## Arabidopsis thaliana TMN9, Transmembrane 9 superfamily member 9 [Q9C5N2]

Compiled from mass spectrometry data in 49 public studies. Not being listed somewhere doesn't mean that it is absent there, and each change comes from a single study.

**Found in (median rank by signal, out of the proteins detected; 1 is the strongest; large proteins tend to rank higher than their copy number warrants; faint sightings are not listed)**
cultured cells [#410 of 3500 (3 studies, 290 to 3000)]
cell suspension culture [#490 of 4800 (1 study)]
embryo [#430 of 1900 (1 study)]
root [#1200 of 5700 (6 studies, 870 to 5500)]
shoot [#1300 of 4400 (5 studies, 790 to 3300)]
whole plant [#1300 of 4500 (4 studies, 800 to 1600)]
seedling [#1200 of 3800 (15 studies, middle half 860 to 1600)]
mature pollen [#1300 of 3700 (1 study)]
leaf epidermis (Arabidopsis thaliana with Fusarium graminearum) [#1400 of 3600 (1 study)]
leaf epidermis [#1600 of 3700 (1 study)]
leaf [#1500 of 3200 (6 studies, 600 to 2000)]
seedling (Arabidopsis thaliana with Actinacidiphila bryophytorum) [#1500 of 2400 (1 study)]
seedling (Arabidopsis thaliana with Actinacidiphila cocklensis) [#1500 of 2400 (1 study)]
dry seed [#1800 of 2800 (1 study)]
rosette [#2600 of 4600 (2 studies, 1400 to 3800)]
seed [#3900 of 7800 (1 study)]

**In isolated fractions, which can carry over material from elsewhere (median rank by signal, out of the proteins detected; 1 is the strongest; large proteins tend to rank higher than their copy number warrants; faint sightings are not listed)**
root, plasma membrane [#94 of 4800 (1 study)]
inflorescence, nuclei-enriched extract [#150 of 3200 (1 study)]
pollen, mitochondria [#79 of 880 (1 study)]
cultured cells, clathrin-coated vesicles [#360 of 3400 (1 study)]
leaf, membranes [#510 of 2600 (1 study)]
leaf, thylakoid membranes [#500 of 2000 (1 study)]
seed, monosomes [#1200 of 6300 (1 study)]
seed, polysomes [#1300 of 5300 (1 study)]
cell suspension culture, soluble fraction [#1600 of 6000 (1 study)]

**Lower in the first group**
seeds of Arabidopsis thaliana accession Cvi-0; imbibed (48 h) vs after-ripened seeds, monosomal fraction: 4.6x (n=3)
seeds of Arabidopsis thaliana accession Cvi-0 vs seeds of Arabidopsis thaliana accession Col-0; Cvi-0 vs Col-0, imbibed seeds, monosomal fraction: 2.9x (n=3)
seeds of Arabidopsis thaliana accession Cvi-0 vs seeds of Arabidopsis thaliana accession Col-0; Cvi-0 vs Col-0, imbibed seeds, polysomal fraction: 3.1x (n=3)
whole seedlings of Arabidopsis thaliana Col-0 grown 3 days in the dark; 72 h white light vs 0 h (etiolated): 1.6x (n=3)
whole seedlings of Arabidopsis thaliana Col-0 grown 3 days in the dark; 96 h white light vs 0 h (etiolated): 1.6x (n=3)
Arabidopsis thaliana plants; carbon starvation vs control with carbon, in atg7 knockout: 2.2x (n=4)